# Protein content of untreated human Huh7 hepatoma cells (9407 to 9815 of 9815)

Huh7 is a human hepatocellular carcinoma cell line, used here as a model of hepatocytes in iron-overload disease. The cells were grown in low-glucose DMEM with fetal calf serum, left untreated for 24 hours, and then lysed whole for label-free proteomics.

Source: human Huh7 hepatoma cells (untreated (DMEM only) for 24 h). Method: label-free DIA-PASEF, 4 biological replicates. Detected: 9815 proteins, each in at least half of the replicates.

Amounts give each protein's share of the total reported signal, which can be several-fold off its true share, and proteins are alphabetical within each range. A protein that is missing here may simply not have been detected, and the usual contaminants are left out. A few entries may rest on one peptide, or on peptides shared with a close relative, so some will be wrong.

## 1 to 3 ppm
- ACHE (Acetylcholinesterase)
- ACSL6 (Long-chain-fatty-acid--CoA ligase 6)
- ACTL6B (Actin-like protein 6B)
- ACTN3 (Alpha-actinin-3)
- ACVR1C (Activin receptor type-1C)
- ACVR2B (Activin receptor type-2B)
- ADAT1 (tRNA-specific adenosine deaminase 1)
- ADGRL1 (Adhesion G protein-coupled receptor L1)
- ADGRL3 (Adhesion G protein-coupled receptor L3)
- AEBP1 (Adipocyte enhancer-binding protein 1)
- AKIRIN1 (Akirin-1)
- ALPL (Alkaline phosphatase, tissue-nonspecific isozyme)
- AMOTL1 (Angiomotin-like protein 1)
- ANG (Angiogenin)
- ANKRD31 (Ankyrin repeat domain-containing protein 31)
- ANKS1B (Ankyrin repeat and sterile alpha motif domain-containing protein 1B)
- APBB1IP (Amyloid beta A4 precursor protein-binding family B member 1-interacting protein)
- ARHGAP32 (Rho GTPase-activating protein 32)
- ARHGEF35 (Rho guanine nucleotide exchange factor 35)
- ARL16 (ADP-ribosylation factor-like protein 16)
- ARMC7 (Armadillo repeat-containing protein 7)
- ARMCX4 (Armadillo repeat-containing X-linked protein 4)
- ARMCX5 (Armadillo repeat-containing X-linked protein 5)
- ASH1L (Histone-lysine N-methyltransferase ASH1L)
- ATF7IP2 (Activating transcription factor 7-interacting protein 2)
- ATG4D (Cysteine protease ATG4D)
- ATP10D (Phospholipid-transporting ATPase VD)
- ATP7A (Copper-transporting ATPase 1)
- ATXN7L2 (Ataxin-7-like protein 2)
- BACE1 (Beta-secretase 1)
- BACH2 (Transcription regulator protein BACH2)
- BCAR3 (Breast cancer anti-estrogen resistance protein 3)
- BCL2L14 (Apoptosis facilitator Bcl-2-like protein 14)
- BCO2 (Carotenoid-cleaving dioxygenase, mitochondrial)
- BMAL2 (Basic helix-loop-helix ARNT-like protein 2)
- BMP8A (Bone morphogenetic protein 8A)
- BPIFB1 (BPI fold-containing family B member 1)
- BTBD8 (BTB/POZ domain-containing protein 8)
- BTG2 (Protein BTG2)
- BTRC (F-box/WD repeat-containing protein 1A)
- C11orf24 (Uncharacterized protein C11orf24)
- C14orf93 (Uncharacterized protein C14orf93)
- CACNB3 (Voltage-dependent L-type calcium channel subunit beta-3)
- CAMKV (CaM kinase-like vesicle-associated protein)
- CAVIN3 (Caveolae-associated protein 3)
- CBARP (Voltage-dependent calcium channel beta subunit-associated regulatory protein)
- CCDC136 (Coiled-coil domain-containing protein 136)
- CCDC28B (Coiled-coil domain-containing protein 28B)
- CCDC8 (Coiled-coil domain-containing protein 8)
- CDH10 (Cadherin-10)
- CDH17 (Cadherin-17)
- CDK19 (Cyclin-dependent kinase 19)
- CENPP (Centromere protein P)
- CEP164 (Centrosomal protein of 164 kDa)
- CEP68 (Centrosomal protein of 68 kDa)
- CEP70 (Centrosomal protein of 70 kDa)
- CEP85L (Centrosomal protein of 85 kDa-like)
- CFAP418 (Cilia- and flagella-associated protein 418)
- CHAC1 (Glutathione-specific gamma-glutamylcyclotransferase 1)
- CHRNA4 (Neuronal acetylcholine receptor subunit alpha-4)
- CHSY1 (Chondroitin sulfate synthase 1)
- CIDEB (Lipid transferase CIDEB)
- CLDN23 (Claudin-23)
- CLDN3 (Claudin-3)
- CLIP4 (CAP-Gly domain-containing linker protein 4)
- CLMN (Calmin)
- CLOCK (Circadian locomoter output cycles protein kaput)
- CNEP1R1 (Nuclear envelope phosphatase-regulatory subunit 1)
- CNKSR1 (Connector enhancer of kinase suppressor of ras 1)
- CNKSR2 (Connector enhancer of kinase suppressor of ras 2)
- COL4A5 (Collagen alpha-5(IV) chain)
- CRISPLD1 (Cysteine-rich secretory protein LCCL domain-containing 1)
- CSNK2A3 (Casein kinase II subunit alpha 3)
- CTSO (Cathepsin O)
- CXCR4 (C-X-C chemokine receptor type 4)
- CYP4F2 (Cytochrome P450 4F2)
- DCDC2 (Doublecortin domain-containing protein 2)
- DCLRE1A (DNA cross-link repair 1A protein)
- DENND1B (DENN domain-containing protein 1B)
- DEPDC1 (DEP domain-containing protein 1A)
- DEPDC7 (DEP domain-containing protein 7)
- DGKH (Diacylglycerol kinase eta)
- DNAH14 (Dynein axonemal heavy chain 14)
- DNAJC28 (DnaJ homolog subfamily C member 28)
- DOCK2 (Dedicator of cytokinesis protein 2)
- DTWD2 (tRNA-uridine aminocarboxypropyltransferase 2)
- DUSP4 (Dual specificity protein phosphatase 4)
- DYNC1I1 (Cytoplasmic dynein 1 intermediate chain 1)
- DYNLT2B (Dynein light chain Tctex-type protein 2B)
- DYNLT3 (Dynein light chain Tctex-type 3)
- ECHDC2 (Enoyl-CoA hydratase domain-containing protein 2, mitochondrial)
- EFCAB7 (EF-hand calcium-binding domain-containing protein 7)
- EFNA1 (Ephrin-A1)
- eGFP ([synthetic construct])
- ENOX1 (Ecto-NOX disulfide-thiol exchanger 1)
- EPN3 (Epsin-3)
- ESAM (Endothelial cell-selective adhesion molecule)
- ETAA1 (Ewing's tumor-associated antigen 1)
- F2RL2 (Proteinase-activated receptor 3)
- FAM200B (Protein FAM200B)
- FAM200C (Protein FAM200C)
- FBXL8 (F-box/LRR-repeat protein 8)
- FBXO34 (F-box only protein 34)
- FDXACB1 (Ferredoxin-fold anticodon-binding domain-containing protein 1)
- FMO4 (Dimethylaniline monooxygenase [N-oxide-forming] 4)
- FMO5 (Flavin-containing monooxygenase 5)
- FRAT2 (GSK-3-binding protein FRAT2)
- GALNTL6 (Polypeptide N-acetylgalactosaminyltransferase-like 6)
- GAS6 (Growth arrest-specific protein 6)
- GATA2 (Endothelial transcription factor GATA-2)
- GCNT2 (N-acetyllactosaminide beta-1,6-N-acetylglucosaminyl-transferase)
- GCNT4 (Beta-1,3-galactosyl-O-glycosyl-glycoprotein beta-1,6-N-acetylglucosaminyltransferase 4)
- GKAP1 (G kinase-anchoring protein 1)
- GPAM (Glycerol-3-phosphate acyltransferase 1, mitochondrial)
- GPD1 (Glycerol-3-phosphate dehydrogenase [NAD(+)], cytoplasmic)
- GRHL1 (Grainyhead-like protein 1 homolog)
- GSTT2/GSTT2B (Glutathione S-transferase theta-2)
- HIF1A (Hypoxia-inducible factor 1-alpha)
- HLA-E (HLA class I histocompatibility antigen, alpha chain E)
- HNF4G (Hepatocyte nuclear factor 4-gamma)
- HPR (Haptoglobin-related protein)
- HSD17B2 (17-beta-hydroxysteroid dehydrogenase type 2)
- ICA1 (Islet cell autoantigen 1)
- IFI35 (Interferon-induced 35 kDa protein)
- IFITM2 (Interferon-induced transmembrane protein 2)
- IFT80 (Intraflagellar transport protein 80 homolog)
- IGFBP5 (Insulin-like growth factor-binding protein 5)
- IGFBP7 (Insulin-like growth factor-binding protein 7)
- IKBKE (Inhibitor of nuclear factor kappa-B kinase subunit epsilon)
- IKZF5 (Zinc finger protein Pegasus)
- IL1RN (Interleukin-1 receptor antagonist protein)
- INHBE (Inhibin beta E chain)
- INPP5E (Phosphatidylinositol polyphosphate 5-phosphatase type IV)
- IPMK (Inositol polyphosphate multikinase)
- JARID2 (Protein Jumonji)
- JDP2 (Jun dimerization protein 2)
- JRKL (Jerky protein homolog-like)
- KCTD1 (BTB/POZ domain-containing protein KCTD1)
- KIF12 (Kinesin-like protein KIF12)
- KIF17 (Kinesin-like protein KIF17)
- KIF21B (Kinesin-like protein KIF21B)
- KLHL23 (Kelch-like protein 23)
- KLHL42 (Kelch-like protein 42)
- LARGE1 (Xylosyl- and glucuronyltransferase LARGE1)
- LMBR1 (Limb region 1 protein homolog)
- LNX1 (E3 ubiquitin-protein ligase LNX)
- LPAR6 (Lysophosphatidic acid receptor 6)
- LRFN3 (Leucine-rich repeat and fibronectin type-III domain-containing protein 3)
- LRP2 (Low-density lipoprotein receptor-related protein 2)
- LRRC45 (Leucine-rich repeat-containing protein 45)
- LRRC61 (Leucine-rich repeat-containing protein 61)
- LRRC8B (Volume-regulated anion channel subunit LRRC8B)
- LRRN1 (Leucine-rich repeat neuronal protein 1)
- LTBP3 (Latent-transforming growth factor beta-binding protein 3)
- LYVE1 (Lymphatic vessel endothelial hyaluronic acid receptor 1)
- MAML3 (Mastermind-like protein 3)
- MAP2K5 (Dual specificity mitogen-activated protein kinase kinase 5)
- MAP3K3 (Mitogen-activated protein kinase kinase kinase 3)
- MAPK10 (Mitogen-activated protein kinase 10)
- MATK (Megakaryocyte-associated tyrosine-protein kinase)
- MATN2 (Matrilin-2)
- MDM1 (Nuclear protein MDM1)
- ME3 (NADP-dependent malic enzyme, mitochondrial)
- MEF2B (Myocyte-specific enhancer factor 2B)
- MFAP4 (Microfibril-associated glycoprotein 4)
- MGARP (Protein MGARP)
- MINDY1 (Ubiquitin carboxyl-terminal hydrolase MINDY-1)
- MKS1 (Tectonic-like complex member MKS1)
- MLLT6 (Protein AF-17)
- MNS1 (Meiosis-specific nuclear structural protein 1)
- MPP7 (MAGUK p55 subfamily member 7)
- MSANTD4 (Myb/SANT-like DNA-binding domain-containing protein 4)
- MTERF2 (Transcription termination factor 2, mitochondrial)
- MYL3 (Myosin light chain 3)
- NAA60 (N-alpha-acetyltransferase 60)
- NAIF1 (Nuclear apoptosis-inducing factor 1)
- NAV1 (Neuron navigator 1)
- NBPF7P (Putative NBPF family member NBPF7)
- NCOA1 (Nuclear receptor coactivator 1)
- NEIL3 (Endonuclease 8-like 3)
- NEMP2 (Nuclear envelope integral membrane protein 2)
- NET1 (Neuroepithelial cell-transforming gene 1 protein)
- NFE2L1 (Endoplasmic reticulum membrane sensor NFE2L1)
- NFE2L3 (Nuclear factor erythroid 2-related factor 3)
- NINL (Ninein-like protein)
- NPDC1 (Neural proliferation differentiation and control protein 1)
- NPRL2 (GATOR1 complex protein NPRL2)
- NRSN2 (Neurensin-2)
- OR2T2/OR2T35 (Olfactory receptor 2T2)
- ORAI2 (Protein orai-2)
- OSER1 (Oxidative stress-responsive serine-rich protein 1)
- OXTR (Oxytocin receptor)
- PACRGL (PACRG-like protein)
- PARD3B (Partitioning defective 3 homolog B)
- PCNX1 (Pecanex-like protein 1)
- PDE11A (Dual 3',5'-cyclic-AMP and -GMP phosphodiesterase 11A)
- PDE4B (3',5'-cyclic-AMP phosphodiesterase 4B)
- PDGFC (Platelet-derived growth factor C)
- PGLYRP2 (N-acetylmuramoyl-L-alanine amidase)
- PHF24 (PHD finger protein 24)
- PIGH (Phosphatidylinositol N-acetylglucosaminyltransferase subunit H)
- PIPOX (Peroxisomal sarcosine oxidase)
- PLEKHG6 (Pleckstrin homology domain-containing family G member 6)
- PLEKHO1 (Pleckstrin homology domain-containing family O member 1)
- PLK4 (Serine/threonine-protein kinase PLK4)
- PLXDC2 (Plexin domain-containing protein 2)
- PLXNA3 (Plexin-A3)
- POLM (DNA-directed DNA/RNA polymerase mu)
- POLQ (DNA polymerase theta)
- POLR1H (DNA-directed RNA polymerase I subunit RPA12)
- POLR3GL (DNA-directed RNA polymerase III subunit RPC7-like)
- POPDC1 (Popeye domain-containing protein 1)
- PPARD (Peroxisome proliferator-activated receptor delta)
- PPP1R15B (Protein phosphatase 1 regulatory subunit 15B)
- PPP2R3A (Serine/threonine-protein phosphatase 2A regulatory subunit B'' subunit alpha)
- PPRC1 (Peroxisome proliferator-activated receptor gamma coactivator-related protein 1)
- PRKAG2 (5'-AMP-activated protein kinase subunit gamma-2)
- PRKCE (Protein kinase C epsilon type)
- PSMB11 (Proteasome subunit beta type-11)
- PSMB8 (Proteasome subunit beta type-8)
- PTGDR2 (Prostaglandin D2 receptor 2)
- PTP4A3 (Protein tyrosine phosphatase type IVA 3)
- PTPN18 (Tyrosine-protein phosphatase non-receptor type 18)
- PTPRD (Receptor-type tyrosine-protein phosphatase delta)
- PTPRS (Receptor-type tyrosine-protein phosphatase S)
- QPCT (Glutaminyl-peptide cyclotransferase)
- RAB39B (Ras-related protein Rab-39B)
- RAD51D (DNA repair protein RAD51 homolog 4)
- RAPGEF5 (Rap guanine nucleotide exchange factor 5)
- RASD1 (Dexamethasone-induced Ras-related protein 1)
- RBAK (RB-associated KRAB zinc finger protein)
- RBM38 (RNA-binding protein 38)
- RCAN3 (Calcipressin-3)
- RCSD1 (CapZ-interacting protein)
- RGPD1/RGPD2 (RANBP2-like and GRIP domain-containing protein 1)
- RLIM (E3 ubiquitin-protein ligase RLIM)
- RNF19A (E3 ubiquitin-protein ligase RNF19A)
- RNF19B (E3 ubiquitin-protein ligase RNF19B)
- RNF5 (E3 ubiquitin-protein ligase RNF5)
- RRAD (GTP-binding protein RAD)
- S1PR2 (Sphingosine 1-phosphate receptor 2)
- SAMD9 (Sterile alpha motif domain-containing protein 9)
- SARG (Specifically androgen-regulated gene protein)
- SATB2 (DNA-binding protein SATB2)
- SEC16B (Protein transport protein Sec16B)
- SEMA6A (Semaphorin-6A)
- SERGEF (Secretion-regulating guanine nucleotide exchange factor)
- SERPINB8 (Serpin B8)
- SGK2 (Serine/threonine-protein kinase Sgk2)
- SH2B2 (SH2B adapter protein 2)
- SH3RF3 (E3 ubiquitin-protein ligase SH3RF3)
- SLC12A6 (Solute carrier family 12 member 6)
- SLC17A8 (Vesicular glutamate transporter 3)
- SLC22A4 (Solute carrier family 22 member 4)
- SLC22A5 (Organic cation/carnitine transporter 2)
- SLC25A30 (Kidney mitochondrial carrier protein 1)
- SLC36A4 (Neutral amino acid uniporter 4)
- SLC41A1 (Solute carrier family 41 member 1)
- SLCO1A2 (Solute carrier organic anion transporter family member 1A2)
- SLF1 (SMC5-SMC6 complex localization factor protein 1)
- SMAD6 (Mothers against decapentaplegic homolog 6)
- SMIM13 (Small integral membrane protein 13)
- SMURF2 (E3 ubiquitin-protein ligase SMURF2)
- SNRPG (Small nuclear ribonucleoprotein G)
- SOCS2 (Suppressor of cytokine signaling 2)
- SOCS6 (Suppressor of cytokine signaling 6)
- SP140L (Nuclear body protein SP140-like protein)
- SPP1 (Osteopontin)
- SPRTN (DNA-dependent metalloprotease SPRTN)
- SPSB1 (SPRY domain-containing SOCS box protein 1)
- SRGAP3 (SLIT-ROBO Rho GTPase-activating protein 3)
- STK33 (Serine/threonine-protein kinase 33)
- SYDE2 (Rho GTPase-activating protein SYDE2)
- TBC1D1 (TBC1 domain family member 1)
- TEAD2 (Transcriptional enhancer factor TEF-4)
- TET2 (Methylcytosine dioxygenase TET2)
- TFDP3 (Transcription factor Dp family member 3)
- THUMPD2 (U6 snRNA (guanine-N(2))-methyltransferase THUMPD2)
- TLE3 (Transducin-like enhancer protein 3)
- TMCO4 (Transmembrane and coiled-coil domain-containing protein 4)
- TMEM169 (Transmembrane protein 169)
- TMEM185B (Transmembrane protein 185B)
- TMEM231 (Transmembrane protein 231)
- TMEM44 (Transmembrane protein 44)
- TMOD2 (Tropomodulin-2)
- TRIB3 (Tribbles homolog 3)
- TRIM16 (Tripartite motif-containing protein 16)
- TRIM65 (E3 ubiquitin-protein ligase TRIM65)
- TRMO (tRNA (adenine(37)-N6)-methyltransferase)
- TRPM7 (Transient receptor potential cation channel subfamily M member 7)
- TSNAXIP1 (Translin-associated factor X-interacting protein 1)
- TTLL13 (Tubulin polyglutamylase TTLL13)
- UBA7 (Ubiquitin-like modifier-activating enzyme 7)
- UGT3A2 (UDP-glucuronosyltransferase 3A2)
- UPF3A (Regulator of nonsense transcripts 3A)
- UPK1B (Uroplakin-1b)
- USP12 (Ubiquitin carboxyl-terminal hydrolase 12)
- USP35 (Ubiquitin carboxyl-terminal hydrolase 35)
- WTIP (Wilms tumor protein 1-interacting protein)
- ZBTB25 (Zinc finger and BTB domain-containing protein 25)
- ZCCHC14 (Zinc finger CCHC domain-containing protein 14)
- ZDBF2 (DBF4-type zinc finger-containing protein 2)
- ZFP36 (mRNA decay activator protein ZFP36)
- ZFP90 (Zinc finger protein 90 homolog)
- ZFX (Zinc finger X-chromosomal protein)
- ZKSCAN5 (Zinc finger protein with KRAB and SCAN domains 5)
- ZMYM6 (Zinc finger MYM-type protein 6)
- ZNF146 (Zinc finger protein OZF)
- ZNF160 (Zinc finger protein 160)
- ZNF174 (Zinc finger protein 174)
- ZNF197 (Zinc finger protein 197)
- ZNF227 (Zinc finger protein 227)
- ZNF235 (Zinc finger protein 235)
- ZNF263 (Zinc finger protein 263)
- ZNF274 (Neurotrophin receptor-interacting factor homolog)
- ZNF28 (Zinc finger protein 28)
- ZNF286A (Zinc finger protein 286A)
- ZNF319 (Zinc finger protein 319)
- ZNF329 (Zinc finger protein 329)
- ZNF358 (Zinc finger protein 358)
- ZNF397 (Zinc finger protein 397)
- ZNF407 (Zinc finger protein 407)
- ZNF532 (Zinc finger protein 532)
- ZNF544 (Zinc finger protein 544)
- ZNF555 (Zinc finger protein 555)
- ZNF563 (Zinc finger protein 563)
- ZNF615 (Zinc finger protein 615)
- ZNF616 (Zinc finger protein 616)
- ZNF624 (Zinc finger protein 624)
- ZNF625 (Zinc finger protein 625)
- ZNF660 (Zinc finger protein 660)
- ZNF688 (Zinc finger protein 688)
- ZNF696 (Zinc finger protein 696)
- ZNF7 (Zinc finger protein 7)
- ZNF708 (Zinc finger protein 708)
- ZNF714 (Zinc finger protein 714)
- ZNF721 (Zinc finger protein 721)
- ZNF737 (Zinc finger protein 737)
- ZNF77 (Zinc finger protein 77)
- ZNF770 (Zinc finger protein 770)
- ZNF773 (Zinc finger protein 773)
- ZNF845 (Zinc finger protein 845)
- ZNF850 (Zinc finger protein 850)
- ZRSR2 (U2 small nuclear ribonucleoprotein auxiliary factor 35 kDa subunit-related protein 2)
- ZSCAN21 (Zinc finger and SCAN domain-containing protein 21)
- ZSCAN5A (Zinc finger and SCAN domain-containing protein 5A)

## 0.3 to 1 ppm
- ACSM2A (Acyl-coenzyme A synthetase ACSM2A, mitochondrial)
- AKIP1 (A-kinase-interacting protein 1)
- ATP6V1G2 (V-type proton ATPase subunit G 2)
- B3GALT2 (Beta-1,3-galactosyltransferase 2)
- BTK (Tyrosine-protein kinase BTK)
- C4B (Complement C4-B)
- C6orf136 (Uncharacterized protein C6orf136)
- CDON (Cell adhesion molecule-related/down-regulated by oncogenes)
- CHCHD5 (Coiled-coil-helix-coiled-coil-helix domain-containing protein 5)
- CLDN19 (Claudin-19)
- CNIH1 (Protein cornichon homolog 1)
- CPEB3 (Cytoplasmic polyadenylation element-binding protein 3)
- CTSS (Cathepsin S)
- CYRIA (CYFIP-related Rac1 interactor A)
- DDR1 (Epithelial discoidin domain-containing receptor 1)
- DTX2 (Probable E3 ubiquitin-protein ligase DTX2)
- EGFL7 (Epidermal growth factor-like protein 7)
- F2R (Proteinase-activated receptor 1)
- FAM47B (Protein FAM47B)
- FAT3 (Protocadherin Fat 3)
- FOXN3 (Forkhead box protein N3)
- FZD3 (Frizzled-3)
- GPAT3 (Glycerol-3-phosphate acyltransferase 3)
- HYKK (Hydroxylysine kinase)
- ITGB8 (Integrin beta-8)
- KAT6B (Histone acetyltransferase KAT6B)
- KIF4B (Chromosome-associated kinesin KIF4B)
- LRIG1 (Leucine-rich repeats and immunoglobulin-like domains protein 1)
- NLRP1 (NACHT, LRR and PYD domains-containing protein 1)
- NMB (Neuromedin-B)
- OTOG (Otogelin)
- PIK3IP1 (Phosphoinositide-3-kinase-interacting protein 1)
- PLAG1 (Zinc finger protein PLAG1)
- PRAMEF4 (PRAME family member 4)
- PROCR (Endothelial protein C receptor)
- SAA1 (Serum amyloid A-1 protein)
- SEMA4D (Semaphorin-4D)
- SH2B3 (SH2B adapter protein 3)
- SPATA13 (Spermatogenesis-associated protein 13)
- SPRED1 (Sprouty-related, EVH1 domain-containing protein 1)
- ST6GALNAC6 (Alpha-N-acetylgalactosaminide alpha-2,6-sialyltransferase 6)
- STAG3 (Cohesin subunit SA-3)
- SYTL1 (Synaptotagmin-like protein 1)
- TBL1Y (F-box-like/WD repeat-containing protein TBL1Y)
- TRAK1 (Trafficking kinesin-binding protein 1)
- USPL1 (SUMO-specific isopeptidase USPL1)
- ZBED3 (Zinc finger BED domain-containing protein 3)
- ZFP3 (Zinc finger protein 3 homolog)
- ZMIZ2 (Zinc finger MIZ domain-containing protein 2)
- ZNF302 (Zinc finger protein 302)
- ZNF304 (Zinc finger protein 304)
- ZNF322 (Zinc finger protein 322)
- ZNF367 (Zinc finger protein 367)
- ZNF490 (Zinc finger protein 490)
- ZNF614 (Zinc finger protein 614)
- ZNF649 (Zinc finger protein 649)
- ZNF771 (Zinc finger protein 771)
- ZNF772 (Zinc finger protein 772)

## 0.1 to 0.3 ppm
- CEP57 (Centrosomal protein of 57 kDa)
- TTLL5 (Tubulin polyglutamylase TTLL5)
- ZNF550 (Zinc finger protein 550)
- ZNF703 (Zinc finger protein 703)

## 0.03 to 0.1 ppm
- ABCD2 (ATP-binding cassette sub-family D member 2)